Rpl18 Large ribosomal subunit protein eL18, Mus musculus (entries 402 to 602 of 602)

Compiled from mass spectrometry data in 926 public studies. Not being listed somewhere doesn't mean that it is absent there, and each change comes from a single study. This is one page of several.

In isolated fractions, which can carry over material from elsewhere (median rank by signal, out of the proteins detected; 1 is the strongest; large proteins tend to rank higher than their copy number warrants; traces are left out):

Matrigel, extracellular matrix — no. 57 of 460 (1 study)
induced regulatory T cells, cell surface — no. 130 of 2400 (1 study)
embryonic stem cells, nucleus — no. 180 of 4200 (3 studies, 43 to 720)
brown adipocytes, mitochondria — no. 160 of 3200 (1 study)
liver, membranes — no. 170 of 3500 (1 study)
E0771 LM2 cells, plasma membrane — no. 170 of 3300 (1 study)
brain, pericentric heterochromatin — no. 150 of 2800 (1 study)
liver, nucleus — no. 150 of 2800 (1 study)
cytotoxic T cells, culture medium — no. 94 of 1000 (1 study)
C2C12 myotubes, culture medium — no. 100 of 1200 (1 study)
J774 macrophages, light membranes — no. 170 of 3100 (1 study)
splenic dendritic cells, plasma membrane — no. 120 of 1400 (1 study)
T-cell blasts, exosomes — no. 180 of 3100 (1 study)
embryonic stem cells, ribosome pellet — no. 94 of 730 (1 study)
RAW264.7 cells, extracellular vesicles — no. 110 of 930 (1 study)
C2C12 cells, nucleus — no. 280 of 5800 (1 study)
retina, membranes — no. 190 of 2600 (2 studies, 100 to 270)
tail tendon, soluble fraction — no. 190 of 2600 (1 study)
testis, 80S ribosomes — no. 140 of 1400 (1 study)
3T3-J2 fibroblasts, culture medium — no. 130 of 1100 (1 study)
pancreas, soluble fraction — no. 250 of 4000 (1 study)
cerebral cortex, cytosol — no. 370 of 8200 (1 study)
brain, nucleus — no. 230 of 3100 (1 study)
bone marrow neutrophils, neutrophil extracellular traps — no. 300 of 4600 (1 study)
cortical neurons, membranes — no. 190 of 1900 (1 study)
placenta, extracellular vesicles — no. 160 of 1200 (1 study)
bone marrow-derived dendritic cells, phagosomes — no. 230 of 2300 (1 study)
adipocytes, extracellular vesicles — no. 210 of 1800 (1 study)
liver, extracellular vesicles — no. 190 of 1400 (1 study)
dental epithelium, cytoplasm — no. 140 of 790 (1 study)
embryonic fibroblasts, membranes — no. 320 of 3700 (1 study)
skeletal muscle, insoluble fraction — no. 220 of 1800 (1 study)
hippocampus, cytosol — no. 470 of 7800 (1 study)
RAW264.7 osteoclast-like cells, extracellular vesicles — no. 130 of 610 (1 study)
epiblast stem cells, chromatin — no. 350 of 4000 (1 study)
T-cell blasts, T-cell immunological synaptosomes — no. 320 of 3300 (1 study)
macrophages, ribosomes — no. 210 of 1400 (1 study)
gonadal white adipocytes, culture medium — no. 470 of 6900 (1 study)
B16-F10 cells, extracellular vesicles — no. 220 of 1400 (2 studies, 200 to 240)
tail tendon, high salt/SDS extract — no. 200 of 1100 (1 study)
liver, cytoplasm — no. 500 of 6600 (1 study)
iKras PDAC cells, OOPS organic phase — no. 330 of 2600 (1 study)
brain endothelial cells, extracellular vesicles — no. 460 of 4900 (1 study)
8661 pancreatic cancer cells, culture medium — no. 330 of 2600 (1 study)
liver, post-nuclear supernatant — no. 430 of 3800 (1 study)
heart, membranes — no. 430 of 3800 (2 studies, 220 to 640)
cerebral cortex, synaptosomes — no. 640 of 8100 (1 study)
9091 pancreatic cancer cells, culture medium — no. 370 of 2700 (1 study)
SCLC cells, extracellular vesicles — no. 340 of 2300 (1 study)
4T1 cells, big extracellular vesicles — no. 180 of 620 (1 study)
primary hepatocytes, culture medium — no. 380 of 2900 (1 study)
dermal microvascular endothelial cells, extracellular vesicles — no. 420 of 3300 (1 study)
Melan-a cells, culture medium — no. 220 of 850 (1 study)
4T1 cells, extracellular vesicles — no. 250 of 1100 (1 study)
cytotoxic T cells, extracellular vesicles — no. 300 of 1500 (1 study)
bone marrow neutrophils, neutrophil extracellular traps (Mus musculus with SFTS virus) — no. 510 of 4200 (1 study)
liver, mitochondria — no. 360 of 2100 (6 studies, 87 to 550)
liver, nuclear extract — no. 630 of 6500 (1 study)
lung, extracellular vesicles — no. 400 of 2600 (1 study)
cultured cancer cell lines, extracellular vesicles — no. 300 of 1400 (1 study)
hippocampus, soluble fraction — no. 320 of 1500 (1 study)
TKE2 cells, extracellular vesicles — no. 280 of 1200 (1 study)
Tm1 cells, culture medium — no. 260 of 940 (1 study)
hippocampus, P2 membrane fraction — no. 450 of 2900 (1 study)
early differentiated embryonic stem cells, chromatin — no. 540 of 4200 (1 study)
hippocampus, synaptosomes — no. 540 of 4000 (4 studies, 370 to 1200)
brain endothelial cells, culture medium — no. 380 of 2000 (1 study)
intestinal organoids, mitochondria — no. 450 of 2700 (1 study)
liver, pericentric heterochromatin — no. 410 of 2100 (1 study)
B16-F1R2 cells, extracellular vesicles — no. 350 of 1500 (1 study)
hepatocytes, culture medium — no. 350 of 1400 (1 study)
MIN6 cells, extracellular vesicles — no. 310 of 1100 (1 study)
B16-F1 cells, extracellular vesicles — no. 360 of 1500 (1 study)
embryonic stem cells, nuclear extract — no. 580 of 3200 (2 studies, 480 to 670)
heart, mitochondria — no. 420 of 1700 (3 studies, 260 to 840)
heart, decellularized extracellular matrix — no. 520 of 2600 (1 study)
skeletal muscle, soluble fraction — no. 580 of 3100 (1 study)
astrocytes, culture medium — no. 630 of 3400 (1 study)
brown adipose tissue, mitochondria — no. 740 of 4300 (1 study)
brain, mitochondria — no. 530 of 2100 (2 studies, 390 to 660)
hippocampus, autophagic vesicles — no. 530 of 1800 (1 study)
iKras PDAC cells, RNA-bound proteins (OOPS interface) — no. 590 of 2200 (1 study)
embryonic fibroblasts, chromatin gradient fraction 2 — no. 550 of 1900 (1 study)
striatum, synaptosomes — no. 1200 of 7800 (1 study)
hippocampus, synaptic membranes — no. 720 of 2900 (1 study)
liver, extracellular matrix — no. 710 of 2800 (1 study)
cerebellum, synaptic membranes — no. 760 of 3000 (1 study)
striatum, synaptic membranes — no. 800 of 3000 (1 study)
kidney, nuclear extract — no. 1300 of 7200 (1 study)
MH-S cells, extracellular vesicles — no. 1100 of 4300 (1 study)
brain and spinal cord, myelin — no. 1100 of 4400 (1 study)
lung, nuclear extract — no. 1700 of 7400 (1 study)

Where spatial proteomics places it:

ribosome — kidney, liver, tibialis anterior muscle

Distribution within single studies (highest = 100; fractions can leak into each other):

blastocyst 100, morula 31, germinal vesicle oocytes 8, 1-cell embryo 5
left ventricle 100, right ventricle 100, right atrium 54, left atrium 49
liver 100, kidney 48, brain 17
thymus 100, spleen 81, lung 46, kidney 17
blastocyst 100, morula 55, 8-cell embryo 35, MII oocytes 23, down to late 2-cell embryo 16
skeletal muscle 100, tendon 52, muscle-tendon junction 40
BV-2 cells 100, microglia 36, cultured microglia 36
liver 100, kidney 57, brain 36
bone marrow 100, spleen 80, stomach 70, liver 66, down to skeletal muscle 13
paw skin 100, dorsal spinal cord 48, dorsal root ganglion 46, sciatic nerve 29
fractions of neural stem cells: cytosol 100, whole 55, nucleus 23
fractions of 4T1 cells: 2800 g pellet 100, small extracellular vesicles 71, large extracellular vesicles 51, blebbisomes 15, down to motile vesicles 1

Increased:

8-cell embryo vs 4-cell embryo, in mouse oocytes and preimplantation embryos: 2.1x (n=3)
high-fat diet vs normal chow diet, in aorta arch of adult male Ldlr-/- mice: 1.7x (n=5)
angiotensin II infusion vs saline, in aorta segments of adult male Apoe-/- mice: 1.6x (n=48)
angiotensin II infusion vs saline, in aorta segments of adult male Ldlr-/- mice: 1.6x (n=48)
LPS + IL-4 stimulation vs naive, in primary B cells from mouse lymph nodes, activated in culture: 4.2x (n=3)
activated vs naive, in primary B cells from mouse lymph nodes: 8.6x (n=3)
LPS and IL-4 (24 h) vs naive, in CD19+ B cells sorted from lymph nodes of adult C57BL/6 mice: 5.6x (n=3)
anti-CD40 (40 h) vs naive, in B cells purified from lymph nodes of adult C57BL/6 mice: 2.5x (n=3)
anti-CD40 + IL-4 (40 h) vs naive, in B cells purified from lymph nodes of adult C57BL/6 mice: 4.9x (n=3)
anti-IgM (40 h) vs naive, in B cells purified from lymph nodes of adult C57BL/6 mice: 10x (n=3)
anti-IgM + anti-CD40 (40 h) vs naive, in B cells purified from lymph nodes of adult C57BL/6 mice: 10x (n=3); this study has 2 more such comparisons
blastocyst vs full-grown oocyte, in blastocysts from C57BL/6J female x PWK/PhJ male mice, cultured in vitro from 8-cell embryos vs full-grown oocytes of C57BL/6J female mice: 5.8x (n=2)
PGN4.9 nanoadjuvant vs no nanoadjuvant, in IL-4-polarised macrophages, in bone marrow-derived macrophages from C57BL/6 mice differentiated in culture with M-CSF: 1.7x (n=3)
cold (6 °C) for 7 days vs thermoneutrality (30 °C), in crude mitochondrial fraction from brown adipose tissue of adult mice: quantified only in cold 7 d (n=3)
24 h anti-CD3/CD28 activation vs resting, wild type, in naive CD4 T cells sorted from lymph nodes of mice: 1.8x (n=3)
insulin glargine vs vehicle, in Atm knockout, in cerebellum of adult mice: 2.1x (n=3)
RAPIDASH eluate vs sucrose cushion pellet, in ribosome-associated proteins enriched by RAPIDASH from mouse E14 embryonic stem cells vs ribosome-containing sucrose cushion pellet from mouse E14 embryonic stem cells: 1.6x (n=3)
medium from Atg7 knockout adipocytes vs medium from wild type adipocytes, both on high-fat diet, in medium conditioned for 24 h by gonadal white adipose tissue adipocytes from high-fat-diet-fed mice: 1.9x (n=4)
Bud23 knockout (Mck-Cre) vs Cre-negative littermate control, in hearts of 26-day-old Bud23 fl/fl mice: 1.5x (n=3)
Tfam knockout vs control, in Percoll-purified mitochondria from hearts of mice: 2x (n=2)
LPS (6 h) vs untreated, in immortalized mouse macrophages (wild type): 1.5x (n=3)
LPS (24 h) vs untreated, in immortalized mouse macrophages (wild type): 1.5x (n=3)
LPS (6 h) vs untreated, in MARCKS knockout cells, in immortalized mouse macrophages with CRISPR MARCKS knockout: 1.7x (n=3)
LPS (24 h) vs untreated, in MARCKS knockout cells, in immortalized mouse macrophages with CRISPR MARCKS knockout: 1.6x (n=3)
wild-type Citrobacter rodentium infection vs uninfected, in intestinal epithelial cells isolated from the colon of mice: 1.4x (n=2)
Coxiella burnetii infection vs uninfected, in extracellular vesicles from J774 mouse macrophage cultures: 1.6x
DEN-induced tumor vs saline-treated liver, in mitochondria isolated from liver of adult C3H/HeJ mice: 1.8x (n=8)
DEN-induced tumor vs nontumor tissue of DEN-treated mice, in mitochondria isolated from liver of adult C3H/HeJ mice: 1.9x (n=9)
SEKI melanoma xenograft cachexia vs tumour-free controls, females, in liver of BALB/c nude mice: 1.3x (n=2)
high-fat diet vs normal chow diet, in liver of adult male C57BL/6J mice: 1.6x (n=2)
p62 T352A knock-in vs p62 wild type, both with hepatocyte Atg7 knockout, in cytoplasmic fraction of livers from 3-month-old C57BL/6 mice: 1.5x
APP NL-G-F knock-in vs wild type, 12 months old, in CD11b-positive microglia isolated from cerebrum of mice: 1.5x (n=3)
morula vs 8-cell embryo, in mouse oocytes and pre-implantation embryos, zona pellucida removed: quantified only in Morula (n=2)
morula vs 8-cell embryo, in mouse oocytes and preimplantation embryos: 1.5x (n=3)
24 h activation with anti-CD3/CD28 vs resting, young mice, in naive CD4+ T cells purified from spleens of mice: 2x (n=3)
cycloheximide vs control, in mouse NIH/3T3 fibroblasts: 1.9x (n=4)
cerulein-induced acute pancreatitis vs sham, in pancreas of mice: 1.6x (n=6)
24 h 2D culture of primary hepatocytes vs whole liver, in primary hepatocytes isolated from liver of adult male C57BL/6NTac mice and 2D-cultured vs liver of adult male C57BL/6NTac mice: 2.3x (n=8)
Pkp2 conditional knockout vs control, in right ventricle of mice: 1.3x (n=5)
activated (CD11a-positive) vs control (CD11a-negative) CD4+ T cells, in P2rx7 knockout mice, in flow-sorted splenic CD4+ T cells from Plasmodium chabaudi-infected mice at day 6 of infection: 1.6x (n=3)
R6/2 vs non-carrier, both with astrocyte-targeted ZFP, in striatum of mice: 1.5x (n=3)

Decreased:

trametinib plus nintedanib (3 days) vs untreated, in secreted proteins in concentrated culture supernatant of mouse 9091 pancreatic cancer cells: 2.3x (n=3)
trametinib plus nintedanib (7 days) vs untreated, in secreted proteins in concentrated culture supernatant of mouse 9091 pancreatic cancer cells: 2x (n=3)
Myc knockout vs control, in splenic follicular B cells from mice, sorted and activated in culture with anti-IgM and IL-4 for 24 h: 1.6x (n=3)
rapamycin vs no rapamycin, both with anti-IgM + anti-CD40 + IL-4, in primary B cells from mouse lymph nodes, activated in culture: 2.5x (n=3)
MYCi361 vs untreated, both activated, in primary B cells from mouse lymph nodes: 1.8x (n=3)
M1 polarisation vs M0, wild-type macrophages, in conditioned medium (secretome) of cultured wild-type mouse bone marrow-derived macrophages: 1.8x (n=4)
4 weeks vs 1 week of age, in brain of C57BL/6J mice: 1.9x (n=9)
ZNG1 mutant vs wild type, both with Beng50, in cultured mouse cells with mutant ZNG1 vs cultured mouse cells with wild-type ZNG1: 1.6x (n=4)
2i + LIF medium vs serum + LIF medium, in chromatin purified by SPACE from 46C mouse embryonic stem cells: 1.5x (n=2)
48 h vs 0 h, in mouse embryonic stem cell-derived gastruloids: 1.7x (n=3)
hypoxia (10% O2) 24 h vs normoxia, in mouse HL-1 cardiomyocyte cells: 1.6x (n=3)
hypoxia (10% O2) 48 h vs normoxia, in mouse HL-1 cardiomyocyte cells: 1.5x (n=3)
day 4 neutrophils vs day 0 progenitors, control cells, in neutrophils differentiated from mouse Hoxb8 cells for 4 days vs mouse Hoxb8 cell-derived progenitors, before differentiation: 2x (n=3)
high-fat diet-induced obesity vs chow-fed control, in inguinal white adipose tissue of adult male C57BL/6J mice: 1.7x (n=5)
hymeglusin vs untreated control, in mouse small intestinal organoids grown in culture: 1.6x (n=3)
K6W-Ub transgenic vs wild type, at postnatal day 1, in whole lenses of postnatal day 1 C57BL/6J mice: 1.3x (n=3)
hepatocyte-specific Atg7 knockout vs control, in cytoplasmic fraction of livers from 3-month-old C57BL/6 mice: 1.6x
high-fat diet vs normal chow diet, in liver of mice: 1.6x (n=8)
lorlatinib vs DMSO, in mouse lung tumor-derived cells expressing Eml4-Alk variant 3: 1.9x (n=4)
day 21 vs day 7 of osteogenic differentiation, in matrix vesicles isolated from extracellular matrix of MC3T3-E1 mouse osteoblast cultures: 3x (n=3)
obese-mouse adipocyte EVs (ultracentrifugation) vs vehicle, in SILAC heavy-labelled mouse MIN6 insulinoma cells: 1.7x (n=4)
E15.5 vs E14, in neocortex lysate of CD-1 mice: 1.8x (n=3)
AdipoR1 knockout vs wild type, in neural retina of mice: 1.5x (n=6)
spared nerve injury vs sham surgery, 7 days after, in sciatic nerve of 4-week-old male mice: 2.2x (n=6)
p300/CBP double knockout (day 5) vs wild type, in tibialis anterior skeletal muscle of adult mice: 1.4x (n=3)
old vs young, in back skin of mice: 1.4x (n=4)

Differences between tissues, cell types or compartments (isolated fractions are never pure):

big EVs vs small EVs, in Mus musculus 4T1 cells: 2.4x lower (n=3)
MoVes vs small EVs, in extracellular vesicles from mouse 4T1 breast cancer cells: 41x lower (n=3)
MoVes vs large EVs, in extracellular vesicles from mouse 4T1 breast cancer cells: 40x lower (n=3)
brain capillary fraction vs whole brain lysate, in Mus musculus: 1.9x higher (n=4)
isolated brain endothelial cells vs full brain tissue, in Mus musculus: 2.3x higher (n=4)
GFP-positive interneurons vs GFP-negative cells, both from sham mice, in Mus musculus: 1.5x higher (n=6)
kidney vs brain, in Mus musculus: 2.8x higher (n=2)
kidney vs brain, in Mus musculus: 1.6x higher (n=2)
kidney vs liver, ZT4, in Mus musculus nuclear extract: 2.2x lower (n=3)
kidney vs liver, ZT7, in Mus musculus nuclear extract: 5x lower (n=3)
left atrium vs left ventricle, in heart tissue of mice: 1.8x lower (n=3)
liver vs brain, in Mus musculus: 5.9x higher (n=2)
liver vs brain, in Mus musculus: 2.8x higher (n=2)
lung vs kidney, in Mus musculus: 2.3x higher (n=3)
lung vs liver, in Mus musculus membranes: 2.3x lower (n=3)
lung vs liver, ZT7, in Mus musculus nuclear extract: 7.6x lower (n=3)
nucleus vs whole cell input, in mouse neural stem cells: 2.4x lower (n=4)
nucleus vs cytosol, in mouse neural stem cells: 4.4x lower (n=4)
sorted mast cells vs total peritoneal exudate cells, in Mus musculus: 1.6x lower (n=6)
preCFU-E vs preMegE, both wild type, in Mus musculus: 1.5x higher (n=3)
right atrium vs right ventricle, in heart tissue of mice: 1.9x lower (n=3)
epithelial cell-enriched fraction vs whole jejunum tissue, in Mus musculus: 1.5x lower (n=9)
exosomes vs parental cell lysate, in Mus musculus T-cell blasts: 2.4x higher (n=3)
TIS vs parental cell lysate, in Mus musculus T-cell blasts: 2x higher (n=3)

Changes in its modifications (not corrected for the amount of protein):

S130 phosphorylation (P35980): TNF vs untreated, both insulin-stimulated, in mouse 3T3-L1 adipocytes differentiated in culture: 1.6x higher (n=4)
S130 phosphorylation (P35980): etoposide (0.5 µM, 4 h) vs untreated, in mouse embryonic stem cells grown in SILAC medium: 1.9x lower (n=2)
S130 phosphorylation (P35980): 32 °C vs 37 °C, both in 350 mOsm/l medium, in quiescent primary lung fibroblasts from mice, grown to confluence in culture: 6.6x lower (n=2)
T158 phosphorylation (P35980): EPO vs untreated, wild-type JAK2, in mouse Ba/F3 pro-B cells expressing JAK2: quantified only in WT EPO (n=4)
T158 phosphorylation (P35980): ruxolitinib and EPO vs EPO alone, wild-type JAK2, in mouse Ba/F3 pro-B cells expressing JAK2: 1.6x lower (n=4)